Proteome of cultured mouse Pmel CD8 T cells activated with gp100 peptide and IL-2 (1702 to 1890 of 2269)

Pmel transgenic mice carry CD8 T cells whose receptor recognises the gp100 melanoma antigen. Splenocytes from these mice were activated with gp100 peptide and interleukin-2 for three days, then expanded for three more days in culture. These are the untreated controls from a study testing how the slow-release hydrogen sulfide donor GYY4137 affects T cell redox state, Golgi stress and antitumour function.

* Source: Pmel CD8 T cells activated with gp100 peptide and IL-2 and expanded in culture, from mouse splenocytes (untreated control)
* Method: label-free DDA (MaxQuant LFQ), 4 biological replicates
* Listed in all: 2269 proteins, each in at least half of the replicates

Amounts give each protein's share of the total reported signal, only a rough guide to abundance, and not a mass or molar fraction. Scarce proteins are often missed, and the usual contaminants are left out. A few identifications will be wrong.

gene	name	abundance (ppm)
Ric8a	Chaperone Ric-8A	47
Pigs	GPI-anchor transamidase component PIGS	47
Cnp	2',3'-cyclic-nucleotide 3'-phosphodiesterase	47
Kif2a	Kinesin-like protein KIF2A	47
Myd88	Myeloid differentiation primary response protein MyD88	47
Dynlt1	Dynein light chain Tctex-type 1	47
Dnajc10	DnaJ homolog subfamily C member 10	47
Map2k4	Dual specificity mitogen-activated protein kinase kinase 4	47
Armc10	Armadillo repeat-containing protein 10	47
Nvl	Nuclear valosin-containing protein-like	47
Asf1b	Histone chaperone ASF1B	46
Ubl4a	Ubiquitin-like protein 4A	46
Mtx1	Metaxin-1	46
Clybl	Citramalyl-CoA lyase, mitochondrial	46
Dis3	Exosome complex exonuclease RRP44	46
Xrcc5	X-ray repair cross-complementing protein 5	46
Clic4	Chloride intracellular channel protein 4	46
Usp9x	Ubiquitin carboxyl-terminal hydrolase 9X	46
Ktn1	Kinectin	46
Trip12	E3 ubiquitin-protein ligase TRIP12	46
Senp3	Sentrin-specific protease 3	46
Atl2	Atlastin-2	46
Cnot9	CCR4-NOT transcription complex subunit 9	46
Gzma	Granzyme A	45
Itpa	Inosine triphosphate pyrophosphatase	45
Thoc6	THO complex subunit 6 homolog	45
Cpox	Oxygen-dependent coproporphyrinogen-III oxidase, mitochondrial	45
Dnph1	5-hydroxymethyl-dUMP N-hydrolase	45
Ndufs3	NADH dehydrogenase [ubiquinone] iron-sulfur protein 3, mitochondrial	45
Son	Protein SON	45
Dus3l	tRNA-dihydrouridine(47) synthase [NAD(P)(+)]-like	45
Gak	Cyclin-G-associated kinase	45
Timeless	Protein timeless homolog	45
Ftsj3	pre-rRNA 2'-O-ribose RNA methyltransferase FTSJ3	44
Birc6	Dual E2 ubiquitin-conjugating enzyme/E3 ubiquitin-protein ligase BIRC6	44
Map7d1	MAP7 domain-containing protein 1	44
Ipo9	Importin-9	44
Zranb2	Zinc finger Ran-binding domain-containing protein 2	44
Cd247	T-cell surface glycoprotein CD3 zeta chain	44
Pwp2	Periodic tryptophan protein 2 homolog	44
Gga1	ADP-ribosylation factor-binding protein GGA1	44
Prim1	DNA primase small subunit	44
Nomo1	BOS complex subunit NOMO1	44
Gabarapl2	Gamma-aminobutyric acid receptor-associated protein-like 2	44
Ogfr	Opioid growth factor receptor	44
Polr2c	DNA-directed RNA polymerase II subunit RPB3	44
Lamtor1	Ragulator complex protein LAMTOR1	44
Galk2	N-acetylgalactosamine kinase	44
Macf1	Microtubule-actin cross-linking factor 1, isoforms 1/2/3/4	43
Naa25	N-alpha-acetyltransferase 25, NatB auxiliary subunit	43
Mrpl37	Large ribosomal subunit protein mL37	43
Sec61b	Protein transport protein Sec61 subunit beta	43
Incenp	Inner centromere protein	43
Mtarc2	Mitochondrial amidoxime reducing component 2	43
Ndc1	Nucleoporin NDC1	43
Yme1l1	ATP-dependent zinc metalloprotease YME1L1	43
Rfc3	Replication factor C subunit 3	43
Vat1	Synaptic vesicle membrane protein VAT-1 homolog	43
Mrps2	Small ribosomal subunit protein uS2m	43
Esf1	ESF1 homolog	43
Ubr5	E3 ubiquitin-protein ligase UBR5	43
Ppp2r1b	Serine/threonine-protein phosphatase 2A 65 kDa regulatory subunit A beta isoform	43
Ccar1	Cell division cycle and apoptosis regulator protein 1	43
Smyd5	Protein-lysine N-trimethyltransferase SMYD5	42
Exosc8	Exosome complex component RRP43	42
Ak3	GTP:AMP phosphotransferase AK3, mitochondrial	42
Mrpl46	Large ribosomal subunit protein mL46	42
Smpd4	Sphingomyelin phosphodiesterase 4	42
Mrpl19	Large ribosomal subunit protein bL19m	42
Zyx	Zyxin	42
Pml	Protein PML	42
Ppp4r3a	Serine/threonine-protein phosphatase 4 regulatory subunit 3A	42
Cdan1	Codanin-1	42
Chaf1b	Chromatin assembly factor 1 subunit B	42
Pcid2	PCI domain-containing protein 2	42
Klc1	Kinesin light chain 1	42
Eps15l1	Epidermal growth factor receptor substrate 15-like 1	42
Golga3	Golgin subfamily A member 3	41
Rraga/Rragb	Ras-related GTP-binding protein A	41
Cetn2	Centrin-2	41
Atp2a3	Sarcoplasmic/endoplasmic reticulum calcium ATPase 3	41
Tubg1/Tubg2	Tubulin gamma-1 chain	41
Zc3h18	Zinc finger CCCH domain-containing protein 18	41
Cfap20	Cilia- and flagella-associated protein 20	41
Pdcd11	Protein RRP5 homolog	41
Fis1	Mitochondrial fission 1 protein	41
Arhgap30	Rho GTPase-activating protein 30	41
Trmt2a	tRNA (uracil-5-)-methyltransferase homolog A	41
Padi2	Protein-arginine deiminase type-2	41
Hm13	Signal peptide peptidase	41
Esyt2	Extended synaptotagmin-2	41
Wdhd1	WD repeat and HMG-box DNA-binding protein 1	41
Sec23a	Protein transport protein Sec23A	41
Tor1a	Torsin-1A	41
Lamp2	Lysosome-associated membrane glycoprotein 2	41
Rrbp1	Ribosome-binding protein 1	40
Thoc1	THO complex subunit 1	40
Bysl	Bystin	40
Slc25a24	Mitochondrial adenyl nucleotide antiporter SLC25A24	40
Lamtor2	Ragulator complex protein LAMTOR2	40
Tyms	Thymidylate synthase	40
Cox15	Heme A synthase COX15	40
Nudt3	Diphosphoinositol polyphosphate phosphohydrolase 1	40
Utp15	U3 small nucleolar RNA-associated protein 15 homolog	40
Tpx2	Targeting protein for Xklp2	40
Eefsec	Selenocysteine-specific elongation factor	40
Hbs1l	HBS1-like protein	40
Mfap1b/Mfap1a	Microfibrillar-associated protein 1B	40
Nub1	NEDD8 ultimate buster 1	40
Pelp1	Proline-, glutamic acid- and leucine-rich protein 1	40
Acot8	Acyl-coenzyme A thioesterase 8	40
Gls	Glutaminase kidney isoform, mitochondrial	40
Mpp1	55 kDa erythrocyte membrane protein	40
Acyp1	Acylphosphatase-1	39
Dnajc11	DnaJ homolog subfamily C member 11	39
Ciapin1	Anamorsin	39
Pigt	GPI-anchor transamidase component PIGT	39
Slc7a1	High affinity cationic amino acid transporter 1	39
Hsdl2	Hydroxysteroid dehydrogenase-like protein 2	39
Znf207	BUB3-interacting and GLEBS motif-containing protein ZNF207	39
Smarca4	SWI/SNF-related matrix-associated actin-dependent regulator of chromatin subfamily A member 4	39
Hells	Lymphocyte-specific helicase	39
Pkn1	Serine/threonine-protein kinase N1	39
Acad9	Complex I assembly factor ACAD9, mitochondrial	39
Nop9	Nucleolar protein 9	39
Mrps23	Small ribosomal subunit protein mS23	39
Ubap2	Ubiquitin-associated protein 2	39
Pym1	Partner of Y14 and mago	39
Aak1	AP2-associated protein kinase 1	39
Fkbp15	FK506-binding protein 15	39
Ankfy1	Rabankyrin-5	39
Mettl2	tRNA N(3)-cytidine methyltransferase METTL2	39
Vps37b	Vacuolar protein sorting-associated protein 37B	39
Msto1	Protein misato homolog 1	39
Glyr1	Cytokine-like nuclear factor N-PAC	38
Gdi1	Rab GDP dissociation inhibitor alpha	38
Ndufv1	NADH dehydrogenase [ubiquinone] flavoprotein 1, mitochondrial	38
Dhcr7	7-dehydrocholesterol reductase	38
Cnot7	CCR4-NOT transcription complex subunit 7	38
Paf1	RNA polymerase II-associated factor 1 homolog	38
Stn1	CST complex subunit STN1	38
Exosc6	Exosome complex component MTR3	38
Inpp4b	Type II inositol 3,4-bisphosphate 4-phosphatase	38
Ccdc88b	Coiled-coil domain-containing protein 88B	38
Adi1	Acireductone dioxygenase	38
Rbx1	E3 ubiquitin-protein ligase RBX1	38
Plekho2	Pleckstrin homology domain-containing family O member 2	38
Gps1	COP9 signalosome complex subunit 1	38
Cluh	Clustered mitochondria protein homolog	38
Ivd	Isovaleryl-CoA dehydrogenase, mitochondrial	37
Usp24	Ubiquitin carboxyl-terminal hydrolase 24	37
Syne3	Nesprin-3	37
Kif22	Kinesin-like protein KIF22	37
Cert1	Ceramide transfer protein	37
Mta3	Metastasis-associated protein MTA3	37
Patl1	Protein PAT1 homolog 1	37
Eps15	Epidermal growth factor receptor substrate 15	37
Brix1	Ribosome biogenesis protein BRX1 homolog	37
Nbeal2	Neurobeachin-like protein 2	37
Hectd1	E3 ubiquitin-protein ligase HECTD1	37
Itga6	Integrin alpha-6	37
Arrb2	Beta-arrestin-2	37
Mki67	Proliferation marker protein Ki-67	37
Drg2	Developmentally-regulated GTP-binding protein 2	37
Dbt	Lipoamide acyltransferase component of branched-chain alpha-keto acid dehydrogenase complex, mitochondrial	36
Nif3l1	NIF3-like protein 1	36
Slc25a13	Electrogenic aspartate/glutamate antiporter SLC25A13, mitochondrial	36
Safb/Safb2	Scaffold attachment factor B1	36
Tor1aip1	Torsin-1A-interacting protein 1	36
Rfc1	Replication factor C subunit 1	36
Iigp1	Interferon-inducible GTPase 1	36
Xab2	Pre-mRNA-splicing factor SYF1	36
Btf3l4	Transcription factor BTF3 homolog 4	36
Ankrd17	Ankyrin repeat domain-containing protein 17	36
Cdc73	Parafibromin	36
Abi1	Abl interactor 1	35
Rab27a	Ras-related protein Rab-27A	35
Aarsd1	Alanyl-tRNA editing protein Aarsd1	35
Snapin	SNARE-associated protein Snapin	35
Pdxdc1	Pyridoxal-dependent decarboxylase domain-containing protein 1	35
Nle1	Notchless protein homolog 1	35
Rcor1	REST corepressor 1	35
Abcb1b/Abcb1a	ATP-dependent translocase ABCB1	35
Myo9b	Unconventional myosin-IXb	35
Fcho1	F-BAR domain only protein 1	35
Copg2	Coatomer subunit gamma-2	35
Tacc3	Transforming acidic coiled-coil-containing protein 3	35
Ppp4r2	Serine/threonine-protein phosphatase 4 regulatory subunit 2	35
Tmx3	Protein disulfide-isomerase TMX3	35